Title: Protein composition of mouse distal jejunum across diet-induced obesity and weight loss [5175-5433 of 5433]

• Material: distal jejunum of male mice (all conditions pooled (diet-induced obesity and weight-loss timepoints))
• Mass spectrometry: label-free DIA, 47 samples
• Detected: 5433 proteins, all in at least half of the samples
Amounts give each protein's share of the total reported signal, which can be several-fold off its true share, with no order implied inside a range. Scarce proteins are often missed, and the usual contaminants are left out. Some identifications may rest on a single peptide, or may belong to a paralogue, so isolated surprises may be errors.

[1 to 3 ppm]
Aar2 (Protein AAR2 homolog); Abca9 (ATP-binding cassette sub-family A member 9); Ache (Acetylcholinesterase); Adgrl3 (Adhesion G protein-coupled receptor L3); Agpat5 (1-acyl-sn-glycerol-3-phosphate acyltransferase epsilon); Akt1 (RAC-alpha serine/threonine-protein kinase); Angptl2 (Angiopoietin-related protein 2); Ankib1 (Ankyrin repeat and IBR domain-containing protein 1); Ap4s1 (AP-4 complex subunit sigma-1); Ap5b1 (AP-5 complex subunit beta-1); Apbb1ip (Amyloid beta A4 precursor protein-binding family B member 1-interacting protein); Arhgef12 (Rho guanine nucleotide exchange factor 12); Arih1 (E3 ubiquitin-protein ligase ARIH1); Atg12 (Ubiquitin-like protein ATG12); Atg4d (Cysteine protease ATG4D); Atp6ap2 (Renin receptor); Atpaf1 (ATP synthase mitochondrial F1 complex assembly factor 1); Bmp1 (Bone morphogenetic protein 1); Brap (BRCA1-associated protein); Btbd9 (BTB/POZ domain-containing protein 9); C2cd2l (Phospholipid transfer protein C2CD2L); Cacnb3/Cacnb2/Cacnb4/… (Voltage-dependent L-type calcium channel subunit beta-3); Calm4 (Calmodulin-4); Camsap3 (Calmodulin-regulated spectrin-associated protein 3); Carhsp1 (Calcium-regulated heat stable protein 1); Casz1 (Zinc finger protein castor homolog 1).
Cd177 (CD177 antigen); Cd84 (SLAM family member 5); Cebpz (CCAAT/enhancer-binding protein zeta); Cers4 (Ceramide synthase 4); Cgref1 (Cell growth regulator with EF hand domain protein 1); Cldn2 (Claudin-2); Cnnm2 (Metal transporter CNNM2); Cntfr (Ciliary neurotrophic factor receptor subunit alpha); Cog4 (Conserved oligomeric Golgi complex subunit 4); Commd3 (COMM domain-containing protein 3); Cx3cl1 (Fractalkine); Ddx10 (Probable ATP-dependent RNA helicase DDX10); Dis3l (DIS3-like exonuclease 1); Dmxl1 (DmX-like protein 1); Dock10 (Dedicator of cytokinesis protein 10); Dpep2 (Dipeptidase 2); Dph1 (2-(3-amino-3-carboxypropyl)histidine synthase subunit 1); Dus3l (tRNA-dihydrouridine(47) synthase [NAD(P)(+)]-like); Dync1i2 (Cytoplasmic dynein 1 intermediate chain 2); Efr3a (Protein EFR3 homolog A); Eif2b4 (Translation initiation factor eIF2B subunit delta); Elac1 (Zinc phosphodiesterase ELAC protein 1); Ep300 (Histone acetyltransferase p300); Ep400 (E1A-binding protein p400); Epb41l5 (Band 4.1-like protein 5); Ercc3 (General transcription and DNA repair factor IIH helicase/translocase subunit XPB).
Esrp1 (Epithelial splicing regulatory protein 1); Exoc6 (Exocyst complex component 6); Fads2 (Acyl-CoA 6-desaturase); Fam83b (Protein FAM83B); Fam83f (Protein FAM83F); Fkbp7 (Peptidyl-prolyl cis-trans isomerase FKBP7); Fmnl3 (Formin-like protein 3); Foxf1 (Forkhead box protein F1); Foxp4 (Forkhead box protein P4); Frem2 (FRAS1-related extracellular matrix protein 2); Fxr1 (RNA-binding protein FXR1); G6pc1 (Glucose-6-phosphatase catalytic subunit 1); Gabarapl1 (Gamma-aminobutyric acid receptor-associated protein-like 1); Gipc1 (PDZ domain-containing protein GIPC1); Glb1l (Beta-galactosidase-1-like protein); Gnl3l (Guanine nucleotide-binding protein-like 3-like protein); Gtpbp10 (GTP-binding protein 10); Hdac3 (Histone deacetylase 3); Heatr3 (HEAT repeat-containing protein 3); Hgsnat (Heparan-alpha-glucosaminide N-acetyltransferase); Hira (Protein HIRA); Il1rn (Interleukin-1 receptor antagonist protein); Impact (Protein IMPACT); Ireb2 (Iron-responsive element-binding protein 2); Itpkc (Inositol-trisphosphate 3-kinase C); Kctd10 (BTB/POZ domain-containing adapter for CUL3-mediated RhoA degradation protein 3).
Kirrel1 (Kin of IRRE-like protein 1); Leng9 (Leukocyte receptor cluster member 9); Lsm1 (U6 snRNA-associated Sm-like protein LSm1); Lypla2 (Acyl-protein thioesterase 2); Map1lc3b (Microtubule-associated protein 1 light chain 3 beta); Map3k4 (Mitogen-activated protein kinase kinase kinase 4); Mapkapk3 (MAP kinase-activated protein kinase 3); Mbtd1 (MBT domain-containing protein 1); Mettl2 (tRNA N(3)-cytidine methyltransferase METTL2); Mfap2 (Microfibrillar-associated protein 2); Mfsd6 (Major facilitator superfamily domain-containing protein 6); Mgat3 (Beta-1,4-mannosyl-glycoprotein 4-beta-N-acetylglucosaminyltransferase); Mrpl30 (Large ribosomal subunit protein uL30m); Mrpl41 (Large ribosomal subunit protein mL41); Mrps10 (Small ribosomal subunit protein uS10m); Mthfd2l (Bifunctional methylenetetrahydrofolate dehydrogenase/cyclohydrolase 2, mitochondrial); Myzap (Myocardial zonula adherens protein); Nlrx1 (NLR family member X1); Nmes1 (Normal mucosa of esophagus-specific gene 1 protein); Nos3 (Nitric oxide synthase 3); Nubpl (Iron-sulfur cluster transfer protein NUBPL); Nup160 (Nuclear pore complex protein Nup160); Ogfod1 (Prolyl 3-hydroxylase OGFOD1); Osbpl9 (Oxysterol-binding protein-related protein 9); Otud4 (OTU domain-containing protein 4); P2rx2 (P2X purinoceptor 2).
Pals2 (Protein PALS2); Pamr1 (Inactive serine protease PAMR1); Pard3 (Partitioning defective 3 homolog); Paxip1 (PAX-interacting protein 1); Pbxip1 (Pre-B-cell leukemia transcription factor-interacting protein 1); Pcnx3 (Pecanex-like protein 3); Pdp1 ([Pyruvate dehydrogenase [acetyl-transferring]]-phosphatase 1, mitochondrial); Pea15 (Astrocytic phosphoprotein PEA-15); Pex19 (Peroxisomal biogenesis factor 19); Pglyrp1 (Peptidoglycan recognition protein 1); Phkb (Phosphorylase b kinase regulatory subunit beta); Pigq (Phosphatidylinositol N-acetylglucosaminyltransferase subunit Q); Pik3cb (Phosphatidylinositol 4,5-bisphosphate 3-kinase catalytic subunit beta isoform); Pik3cg (Phosphatidylinositol 4,5-bisphosphate 3-kinase catalytic subunit gamma isoform); Pip5k1b (Phosphatidylinositol 4-phosphate 5-kinase type-1 beta); Pitpnm2 (Membrane-associated phosphatidylinositol transfer protein 2); Pkp4 (Plakophilin-4); Pno1 (RNA-binding protein PNO1); Poglut3 (Protein O-glucosyltransferase 3); Polr2i (DNA-directed RNA polymerase II subunit RPB9); Ppp1r1b (Protein phosphatase 1 regulatory subunit 1B); Prkd2 (Serine/threonine-protein kinase D2); Prorp (Mitochondrial ribonuclease P catalytic subunit); Psen1 (Presenilin-1); Ptpn23 (Tyrosine-protein phosphatase non-receptor type 23); Ptprb (Receptor-type tyrosine-protein phosphatase beta).
Pus10 (tRNA pseudouridine synthase Pus10); Pxn (Paxillin); Q91Z58 (Uncharacterized protein C6orf132 homolog); Q9CYI0 (Protein Njmu-R1); Qpct (Glutaminyl-peptide cyclotransferase); Rab27b (Ras-related protein Rab-27B); Rab28 (Ras-related protein Rab-28); Ralgps2 (Ras-specific guanine nucleotide-releasing factor RalGPS2); Rap2a (Ras-related protein Rap-2a); Rassf2 (Ras association domain-containing protein 2); Rbl1 (Retinoblastoma-like protein 1); Rfc1 (Replication factor C subunit 1); Rfc3 (Replication factor C subunit 3); Rftn1 (Raftlin); Rif1 (Telomere-associated protein RIF1); Robo1 (Roundabout homolog 1); Rpap1 (RNA polymerase II-associated protein 1); Rrp1 (Ribosomal RNA processing protein 1 homolog A); Rrp1b (Ribosomal RNA processing protein 1 homolog B); Sbf1 (Myotubularin-related protein 5); Sdk2 (Protein sidekick-2); Serpina7 (Thyroxine-binding globulin); Setd2 (Histone-lysine N-methyltransferase SETD2); Slc25a35 (Solute carrier family 25 member 35); Slc27a1 (Long-chain fatty acid transport protein 1); Slc6a6 (Sodium- and chloride-dependent taurine transporter).
Slco3a1 (Solute carrier organic anion transporter family member 3A1); Sparcl1 (SPARC-like protein 1); Srpx (Sushi-repeat-containing protein SRPX); Stk17b (Serine/threonine-protein kinase 17B); Tasor (Protein TASOR); Tbc1d23 (TBC1 domain family member 23); Tbca (Tubulin-specific chaperone A); Tcerg1 (Transcription elongation regulator 1); Tcf25 (Ribosome quality control complex subunit TCF25); Thada (tRNA (32-2'-O)-methyltransferase regulator THADA); Tigar (Fructose-2,6-bisphosphatase TIGAR); Tmem115 (Transmembrane protein 115); Tmem260 (Protein O-mannosyl-transferase TMEM260); Tmem39b (Transmembrane protein 39B); Tnfaip8l3 (Tumor necrosis factor alpha-induced protein 8-like protein 3); Trpc4ap (Short transient receptor potential channel 4-associated protein); Tsc1 (Hamartin); Ttc19 (Tetratricopeptide repeat protein 19, mitochondrial); Ttc7a (Tetratricopeptide repeat protein 7A); Ttyh3 (Protein tweety homolog 3); Tubgcp5 (Gamma-tubulin complex component 5); Tuft1 (Tuftelin); Ube3b (Ubiquitin-protein ligase E3B); Ubr3 (E3 ubiquitin-protein ligase UBR3); Uck2 (Uridine-cytidine kinase 2); Utp4 (U3 small nucleolar RNA-associated protein 4 homolog).
Utp6 (U3 small nucleolar RNA-associated protein 6 homolog); Vcpip1 (Deubiquitinating protein VCPIP1); Vps33a (Vacuolar protein sorting-associated protein 33A); Vti1a (Vesicle transport through interaction with t-SNAREs homolog 1A); Wdfy3 (WD repeat and FYVE domain-containing protein 3); Wdhd1 (WD repeat and HMG-box DNA-binding protein 1); Wdr81 (WD repeat-containing protein 81); Wipi1 (WD repeat domain phosphoinositide-interacting protein 1); Yars2 (Tyrosine--tRNA ligase, mitochondrial); Yeats4 (YEATS domain-containing protein 4); Ythdc2 (3'-5' RNA helicase YTHDC2); Znf598 (E3 ubiquitin-protein ligase ZNF598); Zwilch (Protein zwilch homolog).

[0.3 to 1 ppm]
Aasdhppt (L-aminoadipate-semialdehyde dehydrogenase-phosphopantetheinyl transferase); Aox3 (Aldehyde oxidase 3); Art2b/Art2a (T-cell ecto-ADP-ribosyltransferase 2); C1qtnf3 (Complement C1q tumor necrosis factor-related protein 3); Calhm2 (Calcium homeostasis modulator protein 2); Cdc123 (Translation initiation factor eIF2 assembly protein); Cdk16 (Cyclin-dependent kinase 16); Cdv3 (Protein CDV3); Cep120 (Centrosomal protein of 120 kDa); Chtf18 (Chromosome transmission fidelity protein 18 homolog); Coq4 (Ubiquinone biosynthesis protein COQ4 homolog, mitochondrial); Cpt1b (Carnitine O-palmitoyltransferase 1, muscle isoform); Cptp (Ceramide-1-phosphate transfer protein); Crip2 (Cysteine-rich protein 2); Dcun1d5 (DCN1-like protein 5); Ddx55 (ATP-dependent RNA helicase DDX55); Dhx57 (Putative ATP-dependent RNA helicase DHX57); Ern2 (Serine/threonine-protein kinase/endoribonuclease IRE2); Fem1b (Protein fem-1 homolog B); Fggy (FGGY carbohydrate kinase domain-containing protein); Fgr (Tyrosine-protein kinase Fgr).
Fmr1 (Fragile X messenger ribonucleoprotein 1); Gabrg2 (Gamma-aminobutyric acid receptor subunit gamma-2); Heatr6 (HEAT repeat-containing protein 6); Igfals (Insulin-like growth factor-binding protein complex acid labile subunit); Ints2 (Integrator complex subunit 2); Itm2c (Integral membrane protein 2C); Ncoa7 (Nuclear receptor coactivator 7); Nedd8 (Ubiquitin-like protein NEDD8); Nek6 (Serine/threonine-protein kinase Nek6); Nt5m (5'(3')-deoxyribonucleotidase, mitochondrial); Ocrl (Inositol polyphosphate 5-phosphatase OCRL); Pals1 (Protein PALS1); Plce1 (1-phosphatidylinositol 4,5-bisphosphate phosphodiesterase epsilon-1); Polr3b (DNA-directed RNA polymerase III subunit RPC2); Polr3h (DNA-directed RNA polymerase III subunit RPC8); Ppp2r1b (Serine/threonine-protein phosphatase 2A 65 kDa regulatory subunit A beta isoform); Prex1 (Phosphatidylinositol 3,4,5-trisphosphate-dependent Rac exchanger 1 protein); Prune2 (Protein prune homolog 2); Psmg4 (Proteasome assembly chaperone 4); Q9CYS6 (Uncharacterized protein C2orf72 homolog); Ralgapa1 (Ral GTPase-activating protein subunit alpha-1).
Rhoj (Rho-related GTP-binding protein RhoJ); Rictor (Rapamycin-insensitive companion of mTOR); Rtn4rl2 (Reticulon-4 receptor-like 2); Scd1 (Acyl-CoA desaturase 1); Scyl3 (Protein-associating with the carboxyl-terminal domain of ezrin); Slc10a5 (Sodium/bile acid cotransporter 5); Slc25a19 (Mitochondrial thiamine pyrophosphate carrier); Spn (Leukosialin); Srgap2 (SLIT-ROBO Rho GTPase-activating protein 2); Timeless (Protein timeless homolog); Tlk1 (Serine/threonine-protein kinase tousled-like 1); Tysnd1 (Peroxisomal leader peptide-processing protease); Usb1 (U6 snRNA phosphodiesterase 1); Usp40 (Ubiquitin carboxyl-terminal hydrolase 40); Utp20 (Small subunit processome component 20 homolog); Xpr1 (Solute carrier family 53 member 1); Zc3h6 (Zinc finger CCCH domain-containing protein 6); Znf219 (Zinc finger protein 219); Zranb1 (Ubiquitin thioesterase Zranb1).

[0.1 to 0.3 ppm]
Dhx40 (Probable ATP-dependent RNA helicase DHX40); Usp48 (Ubiquitin carboxyl-terminal hydrolase 48); Vps13b (Intermembrane lipid transfer protein VPS13B).